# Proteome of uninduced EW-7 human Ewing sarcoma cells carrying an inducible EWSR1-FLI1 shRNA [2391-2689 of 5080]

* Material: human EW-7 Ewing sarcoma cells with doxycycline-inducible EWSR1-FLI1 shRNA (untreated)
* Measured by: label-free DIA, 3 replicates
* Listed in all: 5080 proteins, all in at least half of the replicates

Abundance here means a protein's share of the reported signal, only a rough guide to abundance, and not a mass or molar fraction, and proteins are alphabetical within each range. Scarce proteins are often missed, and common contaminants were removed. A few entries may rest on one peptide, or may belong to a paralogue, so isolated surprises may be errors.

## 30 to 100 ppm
Aladin (AAAS); L-aminoadipate-semialdehyde dehydrogenase-phosphopantetheinyl transferase (AASDHPPT); Multidrug resistance-associated protein 1 (ABCC1); Putative protein-lysine deacylase ABHD14B (ABHD14B); BRISC complex subunit Abraxas 2 (ABRAXAS2); Angiotensin-converting enzyme (ACE); Peroxisomal acyl-coenzyme A oxidase 1 (ACOX1); Peroxisomal acyl-coenzyme A oxidase 3 (ACOX3); Acetyl-coenzyme A synthetase 2-like, mitochondrial (ACSS1); Acireductone dioxygenase (ADI1); ATPase family gene 2 protein homolog A (AFG2A); Type-1 angiotensin II receptor-associated protein (AGTRAP); Protein ELYS (AHCTF1); S-adenosylhomocysteine hydrolase-like protein 1 (AHCYL1); Adenylate kinase isoenzyme 5 (AK5); A-kinase anchor protein 13 (AKAP13); Dolichyl-phosphate beta-glucosyltransferase (ALG5); Ankyrin repeat domain-containing protein 17 (ANKRD17); AP-2 complex subunit sigma (AP2S1); Arf-GAP with Rho-GAP domain, ANK repeat and PH domain-containing protein 1 (ARAP1); ADP-ribosylation factor-like protein 8B (ARL8B).
Ubiquitin-like-conjugating enzyme ATG3 (ATG3); Sarcoplasmic/endoplasmic reticulum calcium ATPase 3 (ATP2A3); Calcium-transporting ATPase type 2C member 1 (ATP2C1); ATP synthase F(0) complex subunit e, mitochondrial (ATP5ME); V-type proton ATPase subunit S1 (ATP6AP1); BAR/IMD domain-containing adapter protein 2 (BAIAP2); Barrier-to-autointegration factor (BANF1); Serine hydrolase BPHL (BPHL); Bromodomain-containing protein 2 (BRD2); BRI3-binding protein (BRI3BP); Carbonic anhydrase 1 (CA1); Caldesmon (CALD1); Chromobox protein homolog 8 (CBX8); Coiled-coil domain-containing protein 124 (CCDC124); Cyclin-Y (CCNY); Pre-mRNA-processing factor 17 (CDC40); Serine/threonine-protein kinase MRCK beta (CDC42BPB); Centrosomal protein of 170 kDa (CEP170); Centrosomal protein of 290 kDa (CEP290); Chromatin assembly factor 1 subunit A (CHAF1A); Chitinase domain-containing protein 1 (CHID1).
Methylosome subunit pICln (CLNS1A); Lipid scramblase CLPTM1L (CLPTM1L); CCR4-NOT transcription complex subunit 2 (CNOT2); Collagen alpha-1(VI) chain (COL6A1); COP9 signalosome complex subunit 7b (COPS7B); Dihydropyrimidinase-related protein 1 (CRMP1); Rootletin (CROCC); Cartilage-associated protein (CRTAP); Tyrosine-protein kinase CSK (CSK); Cleavage stimulation factor subunit 2 (CSTF2); Lysosomal protective protein (CTSA); Cullin-4A (CUL4A); Pre-mRNA-splicing factor CWC25 homolog (CWC25); NADH-cytochrome b5 reductase 1 (CYB5R1); DDB1- and CUL4-associated factor 7 (DCAF7); Putative hydrolase DDAH2 (DDAH2); Decreased expression in renal and prostate cancer protein (DERPC); Pre-mRNA-splicing factor ATP-dependent RNA helicase PRP16 (DHX38); DnaJ homolog subfamily B member 6 (DNAJB6); DnaJ homolog subfamily C member 11 (DNAJC11); DnaJ homolog subfamily C member 5 (DNAJC5).
Enhancer of mRNA-decapping protein 3 (EDC3); Selenocysteine-specific elongation factor (EEFSEC); Eukaryotic translation initiation factor 3 subunit C (EIF3C); ELMO domain-containing protein 2 (ELMOD2); Elongin-B (ELOB); ER membrane protein complex subunit 2 (EMC2); Epithelial membrane protein 2 (EMP2); Epsin-3 (EPN3); Erbin (ERBIN); ERO1-like protein alpha (ERO1A); ESF1 homolog (ESF1); Exocyst complex component 6 (EXOC6); Exosome complex component CSL4 (EXOSC1); FAS-associated factor 1 (FAF1); Protein FAM171A2 (FAM171A2); FAD synthase (FLAD1); Flotillin-1 (FLOT1); Formin-like protein 3 (FMNL3); Fibronectin type-III domain-containing protein 3A (FNDC3A); Frataxin, mitochondrial (FXN); GA-binding protein alpha chain (GABPA).
UDP-glucose 4-epimerase (GALE); Guanidinoacetate N-methyltransferase (GAMT); Transcriptional repressor p66-alpha (GATAD2A); Glutaryl-CoA dehydrogenase, mitochondrial (GCDH); Glutamate--cysteine ligase catalytic subunit (GCLC); Vitamin K-dependent gamma-carboxylase (GGCX); Gap junction alpha-1 protein (GJA1); Beta-galactosidase (GLB1); Guanine nucleotide-binding protein G(I)/G(S)/G(O) subunit gamma-5 (GNG5); Nucleolar GTP-binding protein 2 (GNL2); Glucosamine-6-phosphate deaminase 1 (GNPDA1); Glycerol-3-phosphate acyltransferase 1, mitochondrial (GPAM); G patch domain-containing protein 8 (GPATCH8); Growth factor receptor-bound protein 2 (GRB2); Transcription initiation factor IIB (GTF2B); Guanylate kinase (GUK1); Beta-glucuronidase (GUSB); Histone H3.1t (H3-4); HBS1-like protein (HBS1L); 5'-deoxynucleotidase HDDC2 (HDDC2); Haloacid dehalogenase-like hydrolase domain-containing 5 (HDHD5).
Hydroxymethylglutaryl-CoA lyase, mitochondrial (HMGCL); Heat shock 70 kDa protein 6 (HSPA6); Iron-sulfur cluster assembly factor IBA57, mitochondrial (IBA57); Interferon-induced transmembrane protein 3 (IFITM3); Inosine-5'-monophosphate dehydrogenase 1 (IMPDH1); Importin-13 (IPO13); Importin-8 (IPO8); Interferon regulatory factor 2-binding protein 2 (IRF2BP2); Probable E3 ubiquitin-protein ligase IRF2BPL (IRF2BPL); Ubiquitin-like protein ISG15 (ISG15); Integrin alpha-1 (ITGA1); KH domain-containing, RNA-binding, signal transduction-associated protein 3 (KHDRBS3); Kinesin-like protein KIF15 (KIF15); Kinesin-like protein KIF22 (KIF22); Histone-lysine N-methyltransferase 2C (KMT2C); Kynureninase (KYNU); Laminin subunit beta-1 (LAMB1); Lysosome-associated membrane glycoprotein 1 (LAMP1); LanC-like protein 2 (LANCL2); Leucine--tRNA ligase, mitochondrial (LARS2); Ribosomal biogenesis protein LAS1L (LAS1L).
Lethal(2) giant larvae protein homolog 1 (LLGL1); VIP36-like protein (LMAN2L); E3 ubiquitin-protein ligase listerin (LTN1); Microtubule-associated protein 1S (MAP1S); Dual specificity mitogen-activated protein kinase kinase 1 (MAP2K1); Mitogen-activated protein kinase kinase kinase 21 (MAP3K21); Membrane-bound acylglycerophosphatidylinositol O-acyltransferase MBOAT7 (MBOAT7); Mediator of RNA polymerase II transcription subunit 23 (MED23); Mediator of RNA polymerase II transcription subunit 4 (MED4); MICAL-like protein 1 (MICALL1); Mannose-6-phosphate isomerase (MPI); 3-mercaptopyruvate sulfurtransferase (MPST); C-type mannose receptor 2 (MRC2); Large ribosomal subunit protein uL14m (MRPL14); Large ribosomal subunit protein uL24m (MRPL24); Large ribosomal subunit protein mL49 (MRPL49); Large ribosomal subunit protein mL66 (MRPS18A); Small ribosomal subunit protein mS40 (MRPS18B); Small ribosomal subunit protein mS23 (MRPS23); Small ribosomal subunit protein mS26 (MRPS26); Small ribosomal subunit protein mS31 (MRPS31).
RNA-binding protein Musashi homolog 2 (MSI2); ATP synthase F(0) complex subunit 8 (MT-ATP8); NADH-ubiquinone oxidoreductase chain 5 (MT-ND5); Methionine synthase (MTR); Myelin expression factor 2 (MYEF2); Unconventional myosin-Vc (MYO5C); Condensin-2 complex subunit D3 (NCAPD3); Neurochondrin (NCDN); Nicastrin (NCSTN); Protein NDRG1 (NDRG1); Acyl carrier protein, mitochondrial (NDUFAB1); NADH dehydrogenase [ubiquinone] 1 beta subcomplex subunit 6 (NDUFB6); NADH dehydrogenase [ubiquinone] 1 beta subcomplex subunit 9 (NDUFB9); Adaptin ear-binding coat-associated protein 2 (NECAP2); Neurofibromin (NF1); Protein Niban 1 (NIBAN1); NIF3-like protein 1 (NIF3L1); 60S ribosome subunit biogenesis protein NIP7 homolog (NIP7); Deaminated glutathione amidase (NIT1); Protein NPAT (NPAT); Nuclear receptor-binding protein (NRBP1).
Cytosolic 5'-nucleotidase 3A (NT5C3A); 5'-nucleotidase domain-containing protein 1 (NT5DC1); N-terminal Xaa-Pro-Lys N-methyltransferase 1 (NTMT1); Nucleobindin-2 (NUCB2); Nuclear pore complex protein Nup214 (NUP214); Nucleoporin p54 (NUP54); Nuclear pore complex protein Nup88 (NUP88); Oxysterol-binding protein-related protein 9 (OSBPL9); Oligosaccharyltransferase complex subunit OSTC (OSTC); Oxidation resistance protein 1 (OXR1); Protein PBDC1 (PBDC1); Programmed cell death protein 5 (PDCD5); Phosducin-like protein 3 (PDCL3); Prefoldin subunit 5 (PFDN5); Polyhomeotic-like protein 2 (PHC2); PHD finger protein 6 (PHF6); PH-interacting protein (PHIP); GPI-anchor transamidase component PIGU (PIGU); Phosphatidylinositol 4-phosphate 3-kinase C2 domain-containing subunit alpha (PIK3C2A); Peptidyl-prolyl cis-trans isomerase NIMA-interacting 4 (PIN4); Serine/threonine-protein kinase N1 (PKN1).
Serine/threonine-protein kinase N2 (PKN2); 1-phosphatidylinositol 4,5-bisphosphate phosphodiesterase beta-3 (PLCB3); Multifunctional procollagen lysine hydroxylase and glycosyltransferase LH3 (PLOD3); Proteolipid protein 2 (PLP2); Bifunctional polynucleotide phosphatase/kinase (PNKP); Protein O-glucosyltransferase 3 (POGLUT3); Liprin-alpha-1 (PPFIA1); Protein phosphatase 1F (PPM1F); Serine/threonine-protein phosphatase 1 regulatory subunit 10 (PPP1R10); Protein phosphatase 1 regulatory subunit 14B (PPP1R14B); Serine/threonine-protein phosphatase 2A catalytic subunit alpha isoform (PPP2CA); Serine/threonine-protein phosphatase 2A 65 kDa regulatory subunit A beta isoform (PPP2R1B); Serine/threonine-protein phosphatase 2A 56 kDa regulatory subunit delta isoform (PPP2R5D); Serine/threonine-protein phosphatase 4 regulatory subunit 3A (PPP4R3A); Peroxisome proliferator-activated receptor gamma coactivator-related protein 1 (PPRC1); Protein regulator of cytokinesis 1 (PRC1); Phosphoribosyl pyrophosphate synthase-associated protein 2 (PRPSAP2); Proteasome assembly chaperone 2 (PSMG2); Prostaglandin E synthase 2 (PTGES2); Glycogen phosphorylase, muscle form (PYGM); Queuine tRNA-ribosyltransferase catalytic subunit 1 (QTRT1).
Ras-related protein Rab-34 (RAB34); Ras-related protein Rap-2b (RAP2B); Retinoblastoma-associated protein (RB1); RNA-binding protein 28 (RBM28); RNA-binding protein 34 (RBM34); RNA-binding protein 42 (RBM42); Reticulocalbin-3 (RCN3); Protein RER1 (RER1); GTP-binding protein Rheb (RHEB); Rho-related GTP-binding protein RhoB (RHOB); Rho-related GTP-binding protein RhoG (RHOG); Ribonuclease H2 subunit B (RNASEH2B); mRNA cap guanine-N(7) methyltransferase (RNMT); Small ribosomal subunit protein uS14 (RPS29); RNA polymerase-associated protein RTF1 homolog (RTF1); Reticulon-1 (RTN1); Sterile alpha motif domain-containing protein 1 (SAMD1); Small COPII coat GTPase SAR1B (SAR1B); Sarcosine dehydrogenase, mitochondrial (SARDH); Secretory carrier-associated membrane protein 2 (SCAMP2); Protein transport protein Sec24B (SEC24B).
Sideroflexin-1 (SFXN1); Endophilin-B1 (SH3GLB1); Paired amphipathic helix protein Sin3a (SIN3A); Signal-induced proliferation-associated protein 1 (SIPA1); SLAIN motif-containing protein 2 (SLAIN2); Long-chain fatty acid transport protein 3 (SLC27A3); Cystine/glutamate transporter (SLC7A11); Schlafen family member 11 (SLFN11); SWI/SNF-related matrix-associated actin-dependent regulator of chromatin subfamily D member 2 (SMARCD2); Survival motor neuron protein (SMN1); Survival of motor neuron-related-splicing factor 30 (SMNDC1); Sorting nexin-6 (SNX6); Msx2-interacting protein (SPEN); SPRY domain-containing protein 4 (SPRYD4); STAM-binding protein (STAMBP); Stromal interaction molecule 1 (STIM1); Serine/threonine-protein kinase 3 (STK3); STE20/SPS1-related proline-alanine-rich protein kinase (STK39); Stathmin-2 (STMN2); ATP-dependent RNA helicase SUPV3L1, mitochondrial (SUPV3L1); Transcription initiation factor TFIID subunit 1 (TAF1).
Threonine--tRNA ligase, mitochondrial (TARS2); TBC1 domain family member 13 (TBC1D13); Tubulin-specific chaperone C (TBCC); Serine/threonine-protein kinase TBK1 (TBK1); Telomere length regulation protein TEL2 homolog (TELO2); Testis-expressed protein 10 (TEX10); THO complex subunit 3 (THOC3); THO complex subunit 6 (THOC6); Calcium load-activated calcium channel (TMCO1); Transmembrane protein 126A (TMEM126A); Thiol S-methyltransferase TMT1A (TMT1A); Thioredoxin-related transmembrane protein 2 (TMX2); Cdc42-interacting protein 4 (TRIP10); tRNA (guanine(27)-N(2))-dimethyltransferase (TRMT1L); tRNA (adenine(58)-N(1))-methyltransferase non-catalytic subunit TRM6 (TRMT6); Tuberin (TSC2); Tumor susceptibility gene 101 protein (TSG101); Gamma-tubulin complex component 2 (TUBGCP2); Thioredoxin-like protein 4A (TXNL4A); Ubiquitin-conjugating enzyme E2 C (UBE2C); Ubiquilin-2 (UBQLN2).
Ubiquitin-fold modifier-conjugating enzyme 1 (UFC1); Uracil-DNA glycosylase (UNG); Cytochrome b-c1 complex subunit 9 (UQCR10); Cytochrome b-c1 complex subunit 7 (UQCRB); Cytochrome b-c1 complex subunit 8 (UQCRQ); Ubiquitin carboxyl-terminal hydrolase 19 (USP19); Ubiquitin carboxyl-terminal hydrolase 24 (USP24); Vacuolar ATPase assembly integral membrane protein VMA21 (VMA21); Vacuolar protein sorting-associated protein 16 homolog (VPS16); Vacuolar protein-sorting-associated protein 25 (VPS25); Vam6/Vps39-like protein (VPS39); WW domain-containing adapter protein with coiled-coil (WAC); WD repeat and HMG-box DNA-binding protein 1 (WDHD1); WD repeat-containing protein 18 (WDR18); WD repeat-containing protein 26 (WDR26); WD repeat-containing protein 37 (WDR37); WD repeat domain phosphoinositide-interacting protein 4 (WDR45); WD repeat-containing protein 70 (WDR70); Wolframin (WFS1); Exportin-4 (XPO4); YTH domain-containing protein 1 (YTHDC1).
YTH domain-containing family protein 3 (YTHDF3); Zinc finger MYM-type protein 3 (ZMYM3); Zinc finger protein 512 (ZNF512); E3 ubiquitin-protein ligase ZNF598 (ZNF598); Zinc finger Ran-binding domain-containing protein 2 (ZRANB2).